Collagen triple helix repeat containing 1 (CTHRC1), Bos taurus

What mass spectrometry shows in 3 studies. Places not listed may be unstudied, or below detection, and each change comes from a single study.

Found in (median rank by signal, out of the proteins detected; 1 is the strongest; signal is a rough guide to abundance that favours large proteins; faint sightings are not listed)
* myoblasts  #340 of 4800 (1 study)

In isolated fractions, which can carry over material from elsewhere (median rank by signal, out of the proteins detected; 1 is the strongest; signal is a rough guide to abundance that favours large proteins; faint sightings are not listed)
* articular cartilage, culture medium  #91 of 470 (1 study)
* bone, hydroxylamine extract  #120 of 410 (1 study)
* bone, guanidine HCl extract  #150 of 620 (1 study)

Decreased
* culture medium of knee articular cartilage explants from 1-2-week-old calves | TNFα/IL-6/sIL-6R cytokines vs untreated | 5.6-fold (n=3)
* culture medium of knee articular cartilage explants from 1-2-week-old calves | injury plus cytokines vs untreated | 1.9-fold (n=3)
* culture medium of knee articular cartilage explants from 1-2-week-old calves | dexamethasone vs untreated | 5-fold (n=3)
* culture medium of knee articular cartilage explants from 1-2-week-old calves | dexamethasone vs none, both after mechanical injury | 2.9-fold (n=3)